Pre-mRNA-splicing regulator WTAP (WTAP) in Homo sapiens (entries 1 to 206 of 620)

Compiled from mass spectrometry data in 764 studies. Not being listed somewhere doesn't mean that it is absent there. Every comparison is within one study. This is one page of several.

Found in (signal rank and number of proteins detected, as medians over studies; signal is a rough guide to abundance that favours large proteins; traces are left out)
* JJN-3 cells — #620 of 8400 (1 study)
* D283 Med cells — #1100 of 9600 (1 study)
* NCI-H929 cells — #1100 of 8500 (1 study)
* embryoid bodies — #1000 of 7200 (1 study)
* Flp-In T-REx 293 cells — #1200 of 8300 (1 study)
* MD55A3 cells — #1200 of 7700 (1 study)
* NALM-6 cells — #1500 of 8100 (1 study)
* iPSC-derived neural cells — #1500 of 8300 (1 study)
* stem cell-derived cardiomyocyte aggregates — #1000 of 4000 (1 study)
* TIG-3 cells — #1400 of 6700 (1 study)
* OCI-Ly1 cells — #1600 of 7900 (1 study)
* MOLT-4 cells — #1400 of 5600 (2 studies)
* CD4+ T cells — #1600 of 7700 (3 studies, 790 to 2300)
* pluripotent stem cells — #1400 of 5600 (1 study)
* CD34+ hematopoietic stem/progenitor cells — #1600 of 7000 (1 study)
* LP-1 cells — #1700 of 8100 (1 study)
* HFFF-TERT fibroblasts (Homo sapiens with human cytomegalovirus) — #1400 of 5800 (1 study)
* VL-17A cells — #1500 of 6100 (1 study)
* iPSC-derived neuronal cells — #1700 of 7600 (1 study)
* KBM-7 cells — #1700 of 7500 (1 study)
* sweat — #600 of 940 (1 study)
* 1BR3-hTERT cells — #1700 of 7400 (1 study)
* RCC4 cells — #1600 of 6300 (1 study)
* SNU-C5 cells (Homo sapiens with Escherichia coli) — #1900 of 9100 (1 study)
* Ewing sarcoma xenograft tumors (Homo sapiens with Mus musculus) — #1500 of 5600 (1 study)
* N/TERT-1 keratinocytes — #1700 of 6900 (1 study)
* SNU-C5 cells — #1900 of 8000 (1 study)
* HCT-15 cells — #1600 of 5900 (2 studies, 780 to 2400)
* neural progenitor cells — #1800 of 7300 (3 studies, 1300 to 2600)
* cervical squamous cell carcinoma cells — #1700 of 6300 (1 study)
* RC-K8 cells — #1900 of 7800 (1 study)
* Flp-In 293 cells — #1900 of 7700 (1 study)
* iPSC-derived midbrain progenitor cells — #1800 of 6700 (1 study)
* BT-20 cells — #2000 of 8100 (1 study)
* neurons — #1700 of 5800 (1 study)
* 1321N1 cells — #2300 of 11000 (1 study)
* LM2 cells — #1900 of 7400 (1 study)
* mobilized peripheral blood CD34+ cells — #2000 of 8300 (1 study)
* HFFF2 cells (Homo sapiens with Human betaherpesvirus 5) — #1800 of 6800 (1 study)
* T2 cells — #1500 of 4700 (1 study)
* pericytes (Homo sapiens with Severe acute respiratory syndrome coronavirus 2) — #1800 of 6500 (1 study)
* PeTa cells — #1400 of 3700 (1 study)
* fibroblasts (Homo sapiens with human cytomegalovirus) — #1900 of 6600 (1 study)
* NCM460 cells — #840 of 1300 (1 study)
* OPM-2 cells — #2100 of 8100 (1 study)
* Caco-2 cells — #1900 of 7100 (2 studies, 430 to 3500)
* naive pluripotent stem cells — #1500 of 4300 (1 study)
* MelJuSo cells — #1900 of 6700 (1 study)
* fibroblasts (Homo sapiens with Human betaherpesvirus 5) — #1900 of 6900 (1 study)
* stem cell-derived cerebral organoids — #1800 of 5600 (1 study)
* leukemic stem/progenitor cells — #2100 of 7800 (1 study)
* MAST109 cells — #2200 of 8700 (1 study)
* epithelial cells — #1300 of 2900 (1 study)
* double-positive cells — #1800 of 5800 (1 study)
* NCI-H1568 cells — #2000 of 7200 (1 study)
* Merkel cell carcinoma xenograft tumor (Homo sapiens with Mus musculus) — #2500 of 11000 (1 study)
* T-REx-293 cells — #2000 of 7100 (2 studies, 1900 to 2100)
* mesangial cells — #2000 of 6800 (1 study)
* BT-549 cells — #1900 of 5900 (4 studies, 1300 to 2000)
* urinary bladder — #1600 of 4600 (1 study)
* ERα-CALUX cells — #1700 of 4700 (1 study)
* A549-hACE2 cells (Homo sapiens with Severe acute respiratory syndrome coronavirus 2) — #2000 of 6700 (1 study)
* Mast97 cells — #2300 of 8700 (1 study)
* DAOY cells — #1900 of 5900 (2 studies, 950 to 2900)
* neural stem cell spheroids — #1300 of 2600 (1 study)
* pericytes (Homo sapiens with Human immunodeficiency virus 1 with Severe acute respiratory syndrome coronavirus 2) — #2000 of 6500 (1 study)
* monocytes — #1600 of 3900 (1 study)
* U937 cells — #1800 of 5400 (6 studies, 940 to 2800)
* Jurkat cells — #2000 of 6300 (16 studies, middle half 1800 to 2500)
* T-ALL cells — #2200 of 7500 (1 study)
* K029A cells — #2000 of 6600 (1 study)
* brainstem organoids — #1400 of 3000 (1 study)
* embryonic stem cells — #2100 of 7100 (6 studies, 920 to 2700)
* soleus muscle — #1900 of 5800 (1 study)
* colon cancer cells — #2000 of 6100 (1 study)
* A549-hACE2 cells — #2100 of 6700 (1 study)
* Ramos cells — #1700 of 4500 (3 studies, 1500 to 2400)
* KMS-34 cells — #1800 of 4700 (1 study)
* OCI-AML2 cells — #1900 of 5200 (2 studies, 1400 to 2300)
* neuroblastoma cells — #1600 of 3800 (1 study)
* WM-266-4 cells — #1300 of 2500 (1 study)
* luminal progenitor cells — #2000 of 5800 (1 study)
* U1 cells (Homo sapiens with Human immunodeficiency virus 1) — #2100 of 6400 (1 study)
* prostate cancer cells — #2400 of 8400 (2 studies, 2200 to 2600)
* A549 cells (Homo sapiens with Simian adenovirus Y25 with Severe acute respiratory syndrome coronavirus 2) — #2100 of 6400 (1 study)
* WaGa cells (Homo sapiens with Merkel cell polyomavirus) — #1700 of 4200 (1 study)
* SF188 cells — #1400 of 2800 (1 study)
* HaCaT cells (Homo sapiens with Human alphaherpesvirus 1) — #2000 of 5800 (1 study)
* A431 cells — #2400 of 7900 (3 studies, 1300 to 3200)
* SK-N-BE(2) cells (Homo sapiens with Human alphaherpesvirus 3) — #2000 of 5600 (1 study)
* gastric cancer cell lines — #2300 of 7500 (1 study)
* induced pluripotent stem cells — #2300 of 7500 (16 studies, middle half 1700 to 3300)
* HSMM-C3 cells — #1700 of 4100 (1 study)
* HMC3 cells — #2400 of 8100 (2 studies, 2300 to 2600)
* SCC13 cells — #1800 of 4400 (1 study)
* HEK293 Flp-In cells — #2500 of 8400 (1 study)
* RH36 cells — #1800 of 4300 (1 study)
* SEM cells — #2500 of 8100 (1 study)
* H9 embryonic stem cells — #1800 of 4600 (1 study)
* cultured breast cell line — #2300 of 6900 (1 study)
* BeWo b30 cells — #1700 of 4000 (1 study)
* HAP1 cells — #2300 of 7100 (11 studies, middle half 1900 to 2800)
* peripheral blood leukemia cells — #2100 of 5600 (3 studies, 2000 to 2200)
* ALL-SIL cells — #1600 of 3300 (1 study)
* PNT1A cells — #2000 of 5300 (1 study)
* glioblastoma cells — #2400 of 7200 (3 studies, 2300 to 5600)
* TEX cells — #2300 of 6800 (1 study)
* iPSC-derived endothelial cells — #2300 of 6700 (1 study)
* HEK293T cells — #2100 of 5600 (39 studies, middle half 1800 to 2700)
* LGG275 astrocytoma cells — #2000 of 5300 (1 study)
* HLE-B3 cells — #1900 of 4600 (1 study)
* AsPC-1 cells — #2300 of 6700 (1 study)
* NCI-H660 cells — #2700 of 9500 (1 study)
* UM-UC-3 cells — #2000 of 5200 (1 study)
* Ewing sarcoma cells — #2400 of 7300 (1 study)
* BT-474 cells — #2200 of 6100 (3 studies, 2000 to 3300)
* lymphoma cell lines — #2700 of 9100 (1 study)
* pancreatic duct-like organoids — #2000 of 5200 (2 studies, 1300 to 2700)
* testis — #2100 of 5700 (1 study)
* KCNR cells — #2600 of 8700 (1 study)
* choroid plexus organoids — #2200 of 6300 (1 study)
* MV4-11 cells — #2200 of 6300 (6 studies, 1800 to 3100)
* K562 cells — #2200 of 6100 (21 studies, middle half 1700 to 2600)
* neural stem cells — #2600 of 8400 (2 studies, 2500 to 2700)
* HPB-ALL cells — #1600 of 3200 (1 study)
* iPSC-derived retinal pigment epithelium — #2500 of 7600 (1 study)
* MOLM-13 cells — #2000 of 4800 (4 studies, 980 to 3300)
* RD cells — #2500 of 7700 (2 studies, 1700 to 3300)
* MIA PaCa-2 cells — #2200 of 6100 (7 studies, 1800 to 3700)
* CD4+ CAR-T cells — #2000 of 5100 (1 study)
* THP-1 macrophages (Homo sapiens with Vaccinia virus) — #2400 of 7200 (1 study)
* SeAx cells — #1700 of 3500 (1 study)
* fibroblasts (Homo sapiens with Murine respirovirus) — #2500 of 7300 (1 study)
* NB1 cells — #2600 of 8300 (2 studies, 1800 to 3400)
* iPSC-derived cardiomyocytes — #2300 of 6200 (3 studies, 1500 to 3000)
* ovarian clear cell carcinoma cells — #2200 of 6100 (1 study)
* peripheral blood AML blasts — #2100 of 5500 (1 study)
* Huh7 cells (Homo sapiens with Severe acute respiratory syndrome coronavirus 2) — #2500 of 7600 (1 study)
* A549 cells (Homo sapiens with Influenza A virus) — #2700 of 8600 (3 studies, 2200 to 2800)
* KARPAS-45 cells — #1700 of 3400 (1 study)
* HSC-6 cells — #1700 of 3200 (1 study)
* foreskin fibroblasts — #2500 of 7200 (1 study)
* HEK293 cells — #2400 of 6700 (38 studies, middle half 2000 to 2900)
* SH-SY5Y cells — #2500 of 7500 (12 studies, middle half 2100 to 2600)
* SW480 cells — #2400 of 6900 (7 studies, 1900 to 3900)
* QBI-293 cells — #2400 of 7000 (1 study)
* skin tumor — #2400 of 6500 (1 study)
* cerebral organoids — #2400 of 6800 (5 studies, 1100 to 3000)
* urothelial tumoroids — #1800 of 3800 (1 study)
* lung tumor — #2400 of 6600 (3 studies, 1800 to 4300)
* colorectal cancer organoids — #2400 of 6300 (2 studies, 2100 to 2600)
* HPAC cells — #2300 of 6100 (1 study)
* HEL92.1.7 cells — #2300 of 5800 (1 study)
* MKL-1 cells (Homo sapiens with Merkel cell polyomavirus) — #1900 of 3900 (1 study)
* fibroblasts — #2600 of 7300 (3 studies, 2500 to 3200)
* 22Rv1 cells — #2200 of 5100 (8 studies, middle half 1800 to 2400)
* medulloblastoma — #2600 of 7700 (2 studies, 2400 to 2800)
* SK-OV-3 cells — #1600 of 2800 (2 studies, 1000 to 2200)
* P12-ICHIKAWA cells — #1700 of 3300 (1 study)
* CHME3 cells — #1800 of 3800 (1 study)
* AML blasts — #2100 of 5000 (1 study)
* HCT116 cells — #2300 of 6000 (23 studies, middle half 2100 to 2600)
* AMO-1 cells — #2200 of 5300 (1 study)
* cancer cell lines — #2500 of 6900 (2 studies, 2200 to 2900)
* tonsil — #2100 of 5000 (1 study)
* LS1034 cells — #2700 of 7900 (1 study)
* H1688 cells — #1400 of 2200 (1 study)
* Burkitt lymphoma tumor — #2100 of 4900 (1 study)
* SU.86.86 cells — #2700 of 7900 (1 study)
* TT cells — #2800 of 8100 (1 study)
* C-28/I2 cells — #1900 of 3800 (1 study)
* A549 cells (Homo sapiens with Human adenovirus C serotype 5) — #2300 of 5600 (1 study)
* cortical plate — #1600 of 2600 (1 study)
* CCRF-CEM cells — #1900 of 3600 (1 study)
* astrocytes (Homo sapiens with Human immunodeficiency virus 1 with Severe acute respiratory syndrome coronavirus 2) — #2300 of 5600 (1 study)
* BE(2)-C cells — #2700 of 7400 (1 study)
* U2OS cells — #2500 of 6600 (13 studies, middle half 1800 to 3400)
* SK-N-BE(2) cells — #2500 of 6600 (2 studies, 1900 to 3100)
* Expi293F cells — #1800 of 3400 (1 study)
* mammary xenograft tumor (Homo sapiens with Mus musculus) — #2800 of 8100 (1 study)
* T cells — #2000 of 4100 (4 studies, 1600 to 2700)
* pleura — #2300 of 5500 (1 study)
* peripheral blood mononuclear cells — #2400 of 6100 (4 studies, 1800 to 4300)
* cerebellum — #1900 of 3800 (1 study)
* 293T cells (Homo sapiens with Severe acute respiratory syndrome coronavirus 2) — #2700 of 7600 (1 study)
* acute myeloid leukemia cells — #2000 of 4300 (1 study)
* medulloblastoma tumor — #2900 of 8300 (1 study)
* Kasumi-1 cells — #2100 of 4500 (3 studies, 1500 to 2400)
* T47D cells — #2400 of 5800 (2 studies, 2000 to 2800)
* HK-2 cells — #2100 of 4600 (2 studies, 1100 to 3100)
* WM239A cells — #2700 of 7200 (1 study)
* DKFZ-BT40 cells — #2400 of 5600 (1 study)
* ARPE-19 cells — #2900 of 8300 (1 study)
* HSB-2 cells — #1800 of 3300 (1 study)
* skin-derived mast cells — #2000 of 4100 (1 study)
* ventricular zone — #1600 of 2600 (1 study)
* CD8+ T cells — #1600 of 2600 (1 study)
* A549-ACE2 cells (Homo sapiens with Severe acute respiratory syndrome coronavirus 2) — #2300 of 5200 (3 studies, 1700 to 2600)
* A375R cells — #2400 of 5600 (1 study)
* 293T cells — #2800 of 7600 (1 study)
* CuFi-5 cells — #2000 of 3700 (1 study)
* SW620 cells — #2700 of 6800 (3 studies, 2300 to 3500)
* H460 cells — #2200 of 4800 (2 studies, 1800 to 2700)
* breast cell lines — #1600 of 2300 (1 study)
* SET-2 cells — #2500 of 5900 (1 study)
* SUP-T1 cells — #1800 of 3100 (1 study)